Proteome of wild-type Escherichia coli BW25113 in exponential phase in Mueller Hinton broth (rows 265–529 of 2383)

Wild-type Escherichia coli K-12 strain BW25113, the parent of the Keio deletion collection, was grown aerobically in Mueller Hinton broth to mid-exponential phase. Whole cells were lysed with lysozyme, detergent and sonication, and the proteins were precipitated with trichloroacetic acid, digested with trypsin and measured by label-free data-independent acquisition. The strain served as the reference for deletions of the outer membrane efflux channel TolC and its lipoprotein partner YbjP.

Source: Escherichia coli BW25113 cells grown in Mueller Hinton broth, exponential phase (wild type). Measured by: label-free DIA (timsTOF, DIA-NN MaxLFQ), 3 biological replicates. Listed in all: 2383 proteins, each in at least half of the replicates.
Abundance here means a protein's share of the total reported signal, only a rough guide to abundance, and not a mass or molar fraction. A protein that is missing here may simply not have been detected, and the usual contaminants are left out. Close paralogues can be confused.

265. ackA, Acetate kinase [590 ppm]
266. tdh, L-threonine 3-dehydrogenase [590 ppm]
267. sstT, Serine/threonine transporter SstT [580 ppm]
268. ileS, Isoleucine--tRNA ligase [580 ppm]
269. pepN, Aminopeptidase N [580 ppm]
270. yhbY, RNA-binding protein YhbY [570 ppm]
271. aceB, Malate synthase A [570 ppm]
272. erpA, Iron-sulfur cluster insertion protein ErpA [570 ppm]
273. tabA, Toxin-antitoxin biofilm protein TabA [570 ppm]
274. acs, Acetyl-coenzyme A synthetase [570 ppm]
275. metK, S-adenosylmethionine synthase [570 ppm]
276. lon, Lon protease [560 ppm]
277. bamA, Outer membrane protein assembly factor BamA [560 ppm]
278. speB, Agmatinase [560 ppm]
279. hisS, Histidine--tRNA ligase [560 ppm]
280. rplW, Large ribosomal subunit protein uL23 [560 ppm]
281. gloC, Hydroxyacylglutathione hydrolase GloC [550 ppm]
282. aroK, Shikimate kinase 1 [550 ppm]
283. adhE, Bifunctional aldehyde-alcohol dehydrogenase AdhE [540 ppm]
284. garK, Glycerate 2-kinase [540 ppm]
285. fur, Ferric uptake regulation protein [540 ppm]
286. guaA, GMP synthase [glutamine-hydrolyzing] [540 ppm]
287. ftnA, Bacterial non-heme ferritin [530 ppm]
288. gltI, Glutamate/aspartate import solute-binding protein [530 ppm]
289. cydA, Cytochrome bd-I ubiquinol oxidase subunit 1 [530 ppm]
290. pepD, Cytosol non-specific dipeptidase [530 ppm]
291. gltX, Glutamate--tRNA ligase [530 ppm]
292. raiA, Ribosome-associated inhibitor A [530 ppm]
293. pgm, Phosphoglucomutase [530 ppm]
294. aspC, Aspartate aminotransferase [530 ppm]
295. sufS, Cysteine desulfurase [520 ppm]
296. suhB, Nus factor SuhB [520 ppm]
297. panB, 3-methyl-2-oxobutanoate hydroxymethyltransferase [520 ppm]
298. fis, DNA-binding protein Fis [520 ppm]
299. gmhA, Phosphoheptose isomerase [520 ppm]
300. secY, Protein translocase subunit SecY [510 ppm]
301. valS, Valine--tRNA ligase [510 ppm]
302. grxD, Glutaredoxin 4 [510 ppm]
303. tsx, Nucleoside-specific channel-forming protein Tsx [500 ppm]
304. hldD, ADP-L-glycero-D-manno-heptose-6-epimerase [500 ppm]
305. pta, Phosphate acetyltransferase [500 ppm]
306. ychF, Ribosome-binding ATPase YchF [500 ppm]
307. tpiA, Triosephosphate isomerase [490 ppm]
308. fliD, Flagellar hook-associated protein 2 [490 ppm]
309. guaB, Inosine-5'-monophosphate dehydrogenase [490 ppm]
310. glnH, Glutamine-binding periplasmic protein [480 ppm]
311. ptsI, Phosphoenolpyruvate-protein phosphotransferase [480 ppm]
312. yebC, Probable transcriptional regulatory protein YebC [480 ppm]
313. aspS, Aspartate--tRNA ligase [480 ppm]
314. btuB, Vitamin B12 transporter BtuB [470 ppm]
315. fdoG, Formate dehydrogenase-O major subunit [470 ppm]
316. yggX, Probable Fe(2+)-trafficking protein [470 ppm]
317. cycA, D-serine/D-alanine/glycine transporter [470 ppm]
318. yqjD, Uncharacterized protein YqjD [470 ppm]
319. hslO, 33 kDa chaperonin [470 ppm]
320. bipA, Large ribosomal subunit assembly factor BipA [460 ppm]
321. mdoH, Glucans biosynthesis glucosyltransferase H [460 ppm]
322. accA, Acetyl-coenzyme A carboxylase carboxyl transferase subunit alpha [460 ppm]
323. rbfA, 30S ribosome-binding factor [460 ppm]
324. minE, Cell division topological specificity factor [460 ppm]
325. yfgM, Ancillary SecYEG translocon subunit [460 ppm]
326. ydgH, Protein YdgH [450 ppm]
327. wbbK, Putative glycosyltransferase WbbK [450 ppm]
328. tyrS, Tyrosine--tRNA ligase [450 ppm]
329. fdoH, Formate dehydrogenase-O iron-sulfur subunit [450 ppm]
330. glmM, Phosphoglucosamine mutase [450 ppm]
331. crl, Sigma factor-binding protein Crl [440 ppm]
332. nuoH, NADH-quinone oxidoreductase subunit H [440 ppm]
333. rpoD, RNA polymerase sigma factor RpoD [440 ppm]
334. ycgR, Flagellar brake protein YcgR [440 ppm]
335. pgi, Glucose-6-phosphate isomerase [440 ppm]
336. ahpF, Alkyl hydroperoxide reductase subunit F [430 ppm]
337. nuoG, NADH-quinone oxidoreductase subunit G [430 ppm]
338. lepA, Elongation factor 4 [430 ppm]
339. hpt, Hypoxanthine phosphoribosyltransferase [430 ppm]
340. rpiA, Ribose-5-phosphate isomerase A [430 ppm]
341. clpB, Chaperone protein ClpB [430 ppm]
342. nuoB, NADH-quinone oxidoreductase subunit B [420 ppm]
343. cysM, Cysteine synthase B [420 ppm]
344. ycaR, UPF0434 protein YcaR [420 ppm]
345. dnaJ, Chaperone protein DnaJ [420 ppm]
346. glnB, Nitrogen regulatory protein P-II 1 [420 ppm]
347. nusB, Transcription antitermination protein NusB [420 ppm]
348. dksA, RNA polymerase-binding transcription factor DksA [420 ppm]
349. tatA, Sec-independent protein translocase protein TatA [410 ppm]
350. clpX, ATP-dependent Clp protease ATP-binding subunit ClpX [410 ppm]
351. bcp, Peroxiredoxin Bcp [410 ppm]
352. glcB, Malate synthase G [410 ppm]
353. tcyJ, L-cystine-binding protein TcyJ [410 ppm]
354. grxC, Glutaredoxin 3 [400 ppm]
355. deaD, ATP-dependent RNA helicase DeaD [400 ppm]
356. glnS, Glutamine--tRNA ligase [400 ppm]
357. cheA, Chemotaxis protein CheA [400 ppm]
358. ffh, Signal recognition particle protein [400 ppm]
359. lldP, L-lactate permease [390 ppm]
360. flgE, Flagellar hook protein FlgE [390 ppm]
361. yajQ, Nucleotide-binding protein YajQ [390 ppm]
362. dapA, 4-hydroxy-tetrahydrodipicolinate synthase [390 ppm]
363. gyrA, DNA gyrase subunit A [390 ppm]
364. yibN, Uncharacterized protein YibN [390 ppm]
365. dcuA, C4-dicarboxylate transporter DcuA [390 ppm]
366. dinI, DNA damage-inducible protein I [390 ppm]
367. malM, Maltose operon periplasmic protein [390 ppm]
368. nuoI, NADH-quinone oxidoreductase subunit I [390 ppm]
369. udp, Uridine phosphorylase [380 ppm]
370. wbbI, Beta-1,6-galactofuranosyltransferase WbbI [380 ppm]
371. rfbA, Glucose-1-phosphate thymidylyltransferase 1 [380 ppm]
372. ftsH, ATP-dependent zinc metalloprotease FtsH [380 ppm]
373. argT, Lysine/arginine/ornithine-binding periplasmic protein [380 ppm]
374. puuA, Gamma-glutamylputrescine synthetase PuuA [380 ppm]
375. metQ, D-methionine-binding lipoprotein MetQ [380 ppm]
376. sdhD, Succinate dehydrogenase hydrophobic membrane anchor subunit [380 ppm]
377. pepB, Peptidase B [380 ppm]
378. dcrB, Inner membrane lipoprotein DcrB [370 ppm]
379. lipA, Lipoyl synthase [370 ppm]
380. yfgD, Uncharacterized protein YfgD [370 ppm]
381. seqA, Negative modulator of initiation of replication [370 ppm]
382. nuoA, NADH-quinone oxidoreductase subunit A [370 ppm]
383. mipA, MltA-interacting protein [370 ppm]
384. speA, Biosynthetic arginine decarboxylase [370 ppm]
385. topA, DNA topoisomerase 1 [370 ppm]
386. pykA, Pyruvate kinase II [370 ppm]
387. sthA, Soluble pyridine nucleotide transhydrogenase [360 ppm]
388. rimM, Ribosome maturation factor RimM [360 ppm]
389. panC, Pantothenate synthetase [360 ppm]
390. marR, Multiple antibiotic resistance protein MarR [360 ppm]
391. nanT, Sialic acid transporter NanT [360 ppm]
392. speC, Constitutive ornithine decarboxylase [360 ppm]
393. deoB, Phosphopentomutase [360 ppm]
394. accD, Acetyl-coenzyme A carboxylase carboxyl transferase subunit beta [360 ppm]
395. rfbB, dTDP-glucose 4,6-dehydratase 1 [360 ppm]
396. potD, Spermidine/putrescine-binding periplasmic protein [360 ppm]
397. nuoF, NADH-quinone oxidoreductase subunit F [360 ppm]
398. zapB, Cell division protein ZapB [360 ppm]
399. glmS, Glutamine--fructose-6-phosphate aminotransferase [isomerizing] [360 ppm]
400. rfbD, dTDP-4-dehydrorhamnose reductase [350 ppm]
401. gnsB, Protein GnsB [350 ppm]
402. ompT, Protease 7 [350 ppm]
403. kbl, 2-amino-3-ketobutyrate coenzyme A ligase [350 ppm]
404. bamB, Outer membrane protein assembly factor BamB [350 ppm]
405. bamD, Outer membrane protein assembly factor BamD [350 ppm]
406. acrA, Multidrug efflux pump subunit AcrA [350 ppm]
407. ptsG, PTS system glucose-specific EIICB component [350 ppm]
408. gcvT, Aminomethyltransferase [350 ppm]
409. ppiC, Peptidyl-prolyl cis-trans isomerase C [350 ppm]
410. flgK, Flagellar hook-associated protein 1 [350 ppm]
411. serA, D-3-phosphoglycerate dehydrogenase [350 ppm]
412. uvrD, DNA helicase II [340 ppm]
413. plaP, Low-affinity putrescine importer PlaP [340 ppm]
414. maeA, NAD-dependent malic enzyme [340 ppm]
415. secA, Protein translocase subunit SecA [340 ppm]
416. mtnN, 5'-methylthioadenosine/S-adenosylhomocysteine nucleosidase [340 ppm]
417. manA, Mannose-6-phosphate isomerase [340 ppm]
418. yidC, Membrane protein insertase YidC [330 ppm]
419. nuoL, NADH-quinone oxidoreductase subunit L [330 ppm]
420. cpoB, Cell division coordinator CpoB [330 ppm]
421. solA, N-methyl-L-tryptophan oxidase [330 ppm]
422. yiaF, Uncharacterized protein YiaF [330 ppm]
423. hflK, Modulator of FtsH protease HflK [320 ppm]
424. galF, UTP--glucose-1-phosphate uridylyltransferase [320 ppm]
425. rraB, Regulator of ribonuclease activity B [320 ppm]
426. gcvP, Glycine dehydrogenase (decarboxylating) [320 ppm]
427. metG, Methionine--tRNA ligase [320 ppm]
428. dsbA, Thiol:disulfide interchange protein DsbA [320 ppm]
429. gdhA, NADP-specific glutamate dehydrogenase [320 ppm]
430. fliL, Flagellar protein FliL [320 ppm]
431. fliM, Flagellar motor switch protein FliM [320 ppm]
432. iscR, HTH-type transcriptional regulator IscR [320 ppm]
433. plsB, Glycerol-3-phosphate acyltransferase [320 ppm]
434. yceD, Large ribosomal RNA subunit accumulation protein YceD [320 ppm]
435. nanK, N-acetylmannosamine kinase [320 ppm]
436. tmaR, Pole-localizer protein TmaR [320 ppm]
437. ydfG, NADP-dependent 3-hydroxy acid dehydrogenase YdfG [320 ppm]
438. ybhK, Putative gluconeogenesis factor [320 ppm]
439. sdaA, L-serine dehydratase 1 [310 ppm]
440. argS, Arginine--tRNA ligase [310 ppm]
441. ygfZ, tRNA-modifying protein YgfZ [310 ppm]
442. luxS, S-ribosylhomocysteine lyase [310 ppm]
443. zapG, Z-ring associated protein G [310 ppm]
444. pspE, Thiosulfate sulfurtransferase PspE [310 ppm]
445. pepA, Cytosol aminopeptidase [310 ppm]
446. fdhE, Protein FdhE [310 ppm]
447. manZ, PTS system mannose-specific EIID component [310 ppm]
448. katG, Catalase-peroxidase [310 ppm]
449. kbp, Potassium binding protein Kbp [310 ppm]
450. tnaB, Low affinity tryptophan permease [310 ppm]
451. purU, Formyltetrahydrofolate deformylase [300 ppm]
452. osmY, Osmotically-inducible protein Y [300 ppm]
453. dacA, D-alanyl-D-alanine carboxypeptidase DacA [300 ppm]
454. gshA, Glutamate--cysteine ligase [300 ppm]
455. ybiS, Probable L,D-transpeptidase YbiS [300 ppm]
456. pepQ, Xaa-Pro dipeptidase [300 ppm]
457. tolB, Tol-Pal system protein TolB [300 ppm]
458. purB, Adenylosuccinate lyase [300 ppm]
459. bcsG, Cellulose biosynthesis protein BcsG [300 ppm]
460. nfsB, Oxygen-insensitive NAD(P)H nitroreductase [300 ppm]
461. fmt, Methionyl-tRNA formyltransferase [300 ppm]
462. slp, Outer membrane protein Slp [300 ppm]
463. ihfB, Integration host factor subunit beta [290 ppm]
464. surA, Chaperone SurA [290 ppm]
465. trxB, Thioredoxin reductase [290 ppm]
466. gyrB, DNA gyrase subunit B [290 ppm]
467. puuC, NADP/NAD-dependent aldehyde dehydrogenase PuuC [290 ppm]
468. map, Methionine aminopeptidase [290 ppm]
469. selD, Selenide, water dikinase [290 ppm]
470. ppiD, Periplasmic chaperone PpiD [290 ppm]
471. ddlA, D-alanine--D-alanine ligase A [290 ppm]
472. gudD, Glucarate dehydratase [290 ppm]
473. ucpA, Oxidoreductase UcpA [290 ppm]
474. sdhC, Succinate dehydrogenase cytochrome b556 subunit [280 ppm]
475. rhlB, ATP-dependent RNA helicase RhlB [280 ppm]
476. yiaD, Probable lipoprotein YiaD [280 ppm]
477. glpF, Glycerol uptake facilitator protein [280 ppm]
478. galK, Galactokinase [280 ppm]
479. lysU, Lysine--tRNA ligase, heat inducible [280 ppm]
480. alsB, D-allose-binding periplasmic protein [280 ppm]
481. hflC, Modulator of FtsH protease HflC [280 ppm]
482. degP, Periplasmic serine endoprotease DegP [280 ppm]
483. putP, Sodium/proline symporter [280 ppm]
484. ycaO, Ribosomal protein S12 methylthiotransferase accessory factor YcaO [280 ppm]
485. menB, 1,4-dihydroxy-2-naphthoyl-CoA synthase [280 ppm]
486. cheZ, Protein phosphatase CheZ [280 ppm]
487. nuoE, NADH-quinone oxidoreductase subunit E [280 ppm]
488. deoC, Deoxyribose-phosphate aldolase [270 ppm]
489. metL, Bifunctional aspartokinase/homoserine dehydrogenase 2 [270 ppm]
490. ptsH, Phosphocarrier protein HPr [270 ppm]
491. der, GTPase Der [270 ppm]
492. asnA, Aspartate--ammonia ligase [270 ppm]
493. glyQ, Glycine--tRNA ligase alpha subunit [270 ppm]
494. dctA, Aerobic C4-dicarboxylate transport protein [270 ppm]
495. ydgA, Protein YdgA [270 ppm]
496. rluB, Ribosomal large subunit pseudouridine synthase B [270 ppm]
497. ilvE, Branched-chain-amino-acid aminotransferase [270 ppm]
498. rne, Ribonuclease E [270 ppm]
499. kdsA, 2-dehydro-3-deoxyphosphooctonate aldolase [270 ppm]
500. folA, Dihydrofolate reductase [270 ppm]
501. htpX, Protease HtpX [270 ppm]
502. glf, UDP-galactopyranose mutase [270 ppm]
503. cyoA, Cytochrome bo(3) ubiquinol oxidase subunit 2 [270 ppm]
504. fdx, 2Fe-2S ferredoxin [260 ppm]
505. yaeH, UPF0325 protein YaeH [260 ppm]
506. cmoA, Carboxy-S-adenosyl-L-methionine synthase [260 ppm]
507. oppB, Oligopeptide transport system permease protein OppB [260 ppm]
508. def, Peptide deformylase [260 ppm]
509. folX, Dihydroneopterin triphosphate 2'-epimerase [260 ppm]
510. rlmN, Dual-specificity RNA methyltransferase RlmN [260 ppm]
511. mdoG, Glucans biosynthesis protein G [260 ppm]
512. yggE, Uncharacterized protein YggE [260 ppm]
513. mgtA, Magnesium-transporting ATPase, P-type 1 [260 ppm]
514. eco, Ecotin [260 ppm]
515. gpmI, 2,3-bisphosphoglycerate-independent phosphoglycerate mutase [260 ppm]
516. ygfB, UPF0149 protein YgfB [260 ppm]
517. fnr, Fumarate and nitrate reduction regulatory protein [250 ppm]
518. srlB, PTS system glucitol/sorbitol-specific EIIA component [250 ppm]
519. manX, PTS system mannose-specific EIIAB component [250 ppm]
520. yiiM, Protein YiiM [250 ppm]
521. hemL, Glutamate-1-semialdehyde 2,1-aminomutase [250 ppm]
522. srlD, Sorbitol-6-phosphate 2-dehydrogenase [250 ppm]
523. elbB, Glyoxalase ElbB [250 ppm]
524. hscA, Chaperone protein HscA [250 ppm]
525. cyaY, Iron-sulfur cluster assembly protein CyaY [250 ppm]
526. trmJ, tRNA (cytidine/uridine-2'-O-)-methyltransferase TrmJ [250 ppm]
527. potF, Putrescine-binding periplasmic protein PotF [240 ppm]
528. cstA, Peptide transporter CstA [240 ppm]
529. hemB, Delta-aminolevulinic acid dehydratase [240 ppm]